## SLC25A13 solute carrier family 25 (aspartate/glutamate carrier), member 13, Equus caballus

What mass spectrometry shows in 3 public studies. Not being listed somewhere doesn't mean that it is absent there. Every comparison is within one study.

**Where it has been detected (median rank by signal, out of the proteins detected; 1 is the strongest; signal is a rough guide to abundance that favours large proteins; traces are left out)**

* left ventricle; rank 540 of 4500 (1 study)
* right ventricle; rank 570 of 4600 (1 study)
* right atrium; rank 620 of 4800 (1 study)
* left atrium; rank 1100 of 3500 (2 studies, 510 to 1700)
* deep digital flexor tendon; rank 2300 of 3900 (1 study)
* superficial digital flexor tendon; rank 2700 of 4600 (1 study)
* common digital extensor tendon; rank 2500 of 3800 (1 study)